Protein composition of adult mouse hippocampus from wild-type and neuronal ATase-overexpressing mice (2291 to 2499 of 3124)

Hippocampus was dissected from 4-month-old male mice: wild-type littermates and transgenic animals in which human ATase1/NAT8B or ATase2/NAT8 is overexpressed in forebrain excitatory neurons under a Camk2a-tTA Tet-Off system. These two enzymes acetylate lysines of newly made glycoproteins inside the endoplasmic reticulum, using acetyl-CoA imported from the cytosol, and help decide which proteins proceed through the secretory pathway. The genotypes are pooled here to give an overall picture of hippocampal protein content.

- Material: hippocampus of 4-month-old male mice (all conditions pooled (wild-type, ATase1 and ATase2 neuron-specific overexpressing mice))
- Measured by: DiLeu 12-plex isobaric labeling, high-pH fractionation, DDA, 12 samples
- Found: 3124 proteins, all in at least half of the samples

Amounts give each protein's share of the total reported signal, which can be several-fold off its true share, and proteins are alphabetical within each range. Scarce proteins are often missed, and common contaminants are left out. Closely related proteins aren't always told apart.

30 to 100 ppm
symbol	protein_name
Aagab	Alpha- and gamma-adaptin-binding protein p34
Abhd11	sn-1-specific diacylglycerol lipase ABHD11
Abhd17b	Alpha/beta hydrolase domain-containing protein 17B
Acap2	Arf-GAP with coiled-coil, ANK repeat and PH domain-containing protein 2
Acox3	Peroxisomal acyl-coenzyme A oxidase 3
Acyp1	Acylphosphatase-1
Adcy2	Adenylate cyclase type 2
Agpat5	1-acyl-sn-glycerol-3-phosphate acyltransferase epsilon
Ak2	Adenylate kinase 2, mitochondrial
Amer2	APC membrane recruitment protein 2
Ampd3	AMP deaminase 3
Apba2	Amyloid-beta A4 precursor protein-binding family A member 2
Apeh	Acylamino-acid-releasing enzyme
Arhgef17	Rho guanine nucleotide exchange factor 17
Arih2	E3 ubiquitin-protein ligase ARIH2
Armt1	Damage-control phosphatase ARMT1
Arpc3	Actin-related protein 2/3 complex subunit 3
As3mt	Arsenite methyltransferase
Atad1	Outer mitochondrial transmembrane helix translocase
Atg7	Ubiquitin-like modifier-activating enzyme ATG7
Atg9a	Autophagy-related protein 9A
Atl2	Atlastin-2
Bag3	BAG family molecular chaperone regulator 3
Bbs7	BBSome complex member BBS7
Bclaf1	Bcl-2-associated transcription factor 1
Begain	Brain-enriched guanylate kinase-associated protein
Bod1l	Biorientation of chromosomes in cell division protein 1-like 1
Bphl	Serine hydrolase BPHL
Cacng3	Voltage-dependent calcium channel gamma-3 subunit
Calu	Calumenin
Camsap1	Calmodulin-regulated spectrin-associated protein 1
Ccdc9	Coiled-coil domain-containing protein 9
Ccny	Cyclin-Y
Chchd2	Coiled-coil-helix-coiled-coil-helix domain-containing protein 2
Chn1	N-chimaerin
Clec16a	Protein CLEC16A
Clu	Clusterin
Cmpk1	UMP-CMP kinase
Cnn3	Calponin-3
Cnpy4	Protein canopy homolog 4
Coq8a	Atypical kinase COQ8A, mitochondrial
Cox5a	Cytochrome c oxidase subunit 5A, mitochondrial
Cpsf6	Cleavage and polyadenylation specificity factor subunit 6
Crlf3	Cytokine receptor-like factor 3
Cryzl1	Quinone oxidoreductase-like protein 1
Ctsd	Cathepsin D
Cyria	CYFIP-related Rac1 interactor A
Cyth1	Cytohesin-1
D3Ertd751e	UPF0462 protein C4orf33 homolog
Dagla	Diacylglycerol lipase-alpha
Dcps	m7GpppX diphosphatase
Ddx3x	ATP-dependent RNA helicase DDX3X
Dennd10	DENN domain-containing protein 10
Dgkh	Diacylglycerol kinase eta
Dmac2l	ATP synthase subunit s, mitochondrial
Dnajb6/Dnajb3	DnaJ homolog subfamily B member 6
Dnm2	Dynamin-2
Dock7	Dedicator of cytokinesis protein 7
Dpp9	Dipeptidyl peptidase 9
Dusp23	Dual specificity protein phosphatase 23
Egfr	Epidermal growth factor receptor
Eif1b/Eif1	Eukaryotic translation initiation factor 1b
Elfn1	Protein ELFN1
Emc7	Endoplasmic reticulum membrane protein complex subunit 7
Enoph1	Enolase-phosphatase E1
Enpp2	Autotaxin
Eps8	Epidermal growth factor receptor kinase substrate 8
Ethe1	Persulfide dioxygenase ETHE1, mitochondrial
Exoc6	Exocyst complex component 6
Fam120c	Constitutive coactivator of PPAR-gamma-like protein 2
Fam169a	Soluble lamin-associated protein of 75 kDa
Fbxl15	F-box/LRR-repeat protein 15
Folh1	Glutamate carboxypeptidase 2
Fxr1	RNA-binding protein FXR1
Gipc1	PDZ domain-containing protein GIPC1
Gng3	Guanine nucleotide-binding protein G(I)/G(S)/G(O) subunit gamma-3
Gopc	Golgi-associated PDZ and coiled-coil motif-containing protein
Gria4	Glutamate receptor 4
Grip1	Glutamate receptor-interacting protein 1
Grm1	Metabotropic glutamate receptor 1
Grn	Progranulin
H2bu2/H2bc26/H2bc21	H2B.U histone 2
Hapln4	Hyaluronan and proteoglycan link protein 4
Hdhd2	Haloacid dehalogenase-like hydrolase domain-containing protein 2
Hint3	Adenosine 5'-monophosphoramidase HINT3
Hsd17b10	3-hydroxyacyl-CoA dehydrogenase type-2
Iqgap2	Ras GTPase-activating-like protein IQGAP2
Irs2	Insulin receptor substrate 2
Kcnb1	Potassium voltage-gated channel subfamily B member 1
Kdm1a	Lysine-specific histone demethylase 1A
Ktn1	Kinectin
Kyat1	Kynurenine--oxoglutarate transaminase 1
Lnpk	Endoplasmic reticulum junction formation protein lunapark
Lpgat1	Acyl-CoA:lysophosphatidylglycerol acyltransferase 1
Luzp1	Leucine zipper protein 1
Macrod2	ADP-ribose glycohydrolase MACROD2
Macroh2a1	Core histone macro-H2A.1
Map4k5	Mitogen-activated protein kinase kinase kinase kinase 5
Mcts1	Malignant T-cell-amplified sequence 1
Mrpl27	Large ribosomal subunit protein bL27m
Mrpl4	Large ribosomal subunit protein uL4m
Mrps9	Small ribosomal subunit protein uS9m
Myg1	MYG1 exonuclease
Nck1	SH2/SH3 adapter protein Nck1
Ndufaf2	NADH dehydrogenase [ubiquinone] 1 alpha subcomplex assembly factor 2
Ndufb10	NADH dehydrogenase [ubiquinone] 1 beta subcomplex subunit 10
Nell2	Protein kinase C-binding protein NELL2
Nhlrc2	NHL repeat-containing protein 2
Nipsnap3b	Protein NipSnap homolog 3B
Nlgn2	Neuroligin-2
Nomo1	BOS complex subunit NOMO1
Nop16	Nucleolar protein 16
Nos1ap	Carboxyl-terminal PDZ ligand of neuronal nitric oxide synthase protein
Nrip2	Nuclear receptor-interacting protein 2
Nub1	NEDD8 ultimate buster 1
Nudt16	U8 snoRNA-decapping enzyme
Nup133	Nuclear pore complex protein Nup133
Nup155	Nuclear pore complex protein Nup155
Oga	Protein O-GlcNAcase
Opalin	Opalin
Osbp2	Oxysterol-binding protein 2
Osbpl11	Oxysterol-binding protein-related protein 11
Paip1	Polyadenylate-binding protein-interacting protein 1
Pde8a	High affinity cAMP-specific and IBMX-insensitive 3',5'-cyclic phosphodiesterase 8A
Pdzd11	PDZ domain-containing protein 11
Pdzd8	PDZ domain-containing protein 8
Pik3r4	Phosphoinositide 3-kinase regulatory subunit 4
Pla2g6	85/88 kDa calcium-independent phospholipase A2
Plxna2	Plexin-A2
Poldip3	Polymerase delta-interacting protein 3
Polr2i	DNA-directed RNA polymerase II subunit RPB9
Ppm1h	Protein phosphatase 1H
Ppp1r11	E3 ubiquitin-protein ligase PPP1R11
Ppp1r3f	Protein phosphatase 1 regulatory subunit 3F
Ppp2r2c	Serine/threonine-protein phosphatase 2A 55 kDa regulatory subunit B gamma isoform
Ppp2r2d	Serine/threonine-protein phosphatase 2A 55 kDa regulatory subunit B delta isoform
Ppp2r5c	Serine/threonine-protein phosphatase 2A 56 kDa regulatory subunit gamma isoform
Prkab2	5'-AMP-activated protein kinase subunit beta-2
Prkar2a	cAMP-dependent protein kinase type II-alpha regulatory subunit
Prkra	Interferon-inducible double-stranded RNA-dependent protein kinase activator A
Psmd5	26S proteasome non-ATPase regulatory subunit 5
Ptges2	Prostaglandin E synthase 2
Ptgr2	Prostaglandin reductase 2
Ptp4a1	Protein tyrosine phosphatase type IVA 1
Ptprn	Receptor-type tyrosine-protein phosphatase-like N
Pts	6-pyruvoyl tetrahydrobiopterin synthase
Rab8b	Ras-related protein Rab-8B
Ralbp1	RalA-binding protein 1
Ralyl	RNA-binding Raly-like protein
Rap2b/Rap2c/Rap2a	Ras-related protein Rap-2b
Rb1cc1	RB1-inducible coiled-coil protein 1
Rbm25	RNA-binding protein 25
Rida	2-iminobutanoate/2-iminopropanoate deaminase
Rps13	Small ribosomal subunit protein uS15
Rps8	Small ribosomal subunit protein eS8
Rras2	Ras-related protein R-Ras2
Rufy2	RUN and FYVE domain-containing protein 2
Rusf1	RUS family member 1
Ruvbl2	RuvB-like 2
Scamp5	Secretory carrier-associated membrane protein 5
Scly	Selenocysteine lyase
Sco2	Protein SCO2 homolog, mitochondrial
Sec14l1	SEC14-like protein 1
Sepsecs	O-phosphoseryl-tRNA(Sec) selenium transferase
Serpinh1	Serpin H1
Set	Protein SET
Sgsm1	Small G protein signaling modulator 1
Slc44a2	Choline transporter-like protein 2
Slc4a1	Band 3 anion transport protein
Slc7a14	Solute carrier family 7 member 14
Smarce1	SWI/SNF-related matrix-associated actin-dependent regulator of chromatin subfamily E member 1
Smpd3	Sphingomyelin phosphodiesterase 3
Snrnp40	U5 small nuclear ribonucleoprotein 40 kDa protein
Snrpd3	Small nuclear ribonucleoprotein Sm D3
Spr	Sepiapterin reductase
Sqstm1	Sequestosome-1
Stim2	Stromal interaction molecule 2
Stx4	Syntaxin-4
Suox	Sulfite oxidase, mitochondrial
Supt6h	Transcription elongation factor SPT6
Tars1	Threonine--tRNA ligase 1, cytoplasmic
Tbl1xr1	F-box-like/WD repeat-containing protein TBL1XR1
Thsd7a	Thrombospondin type-1 domain-containing protein 7A
Tiprl	TIP41-like protein
Tmed10	Transmembrane emp24 domain-containing protein 10
Tmem198	Transmembrane protein 198
Tmem201	Transmembrane protein 201
Tmx4	Thioredoxin-related transmembrane protein 4
Tomm34	Mitochondrial import receptor subunit TOM34
Tomm40	Mitochondrial import receptor subunit TOM40 homolog
Tor1aip1	Torsin-1A-interacting protein 1
Tpp1	Tripeptidyl-peptidase 1
Tra2b	Transformer-2 protein homolog beta
Ttc9b	Tetratricopeptide repeat protein 9B
Ttpal	Alpha-tocopherol transfer protein-like
Ube2d2/Ube2d3/Ube2d1/…	Ubiquitin-conjugating enzyme E2 D2
Ube2k	Ubiquitin-conjugating enzyme E2 K
Ube4b	Ubiquitin conjugation factor E4 B
Ubl4a	Ubiquitin-like protein 4A
Ubqln1	Ubiquilin-1
Uchl5	Ubiquitin carboxyl-terminal hydrolase isozyme L5
Usp10	Ubiquitin carboxyl-terminal hydrolase 10
Vps9d1	VPS9 domain-containing protein 1
Vwa5a	von Willebrand factor A domain-containing protein 5A
Xpo5	Exportin-5
Yjefn3	YjeF N-terminal domain-containing protein 3
Znf330	Zinc finger protein 330
Zranb2	Zinc finger Ran-binding domain-containing protein 2
Zyx	Zyxin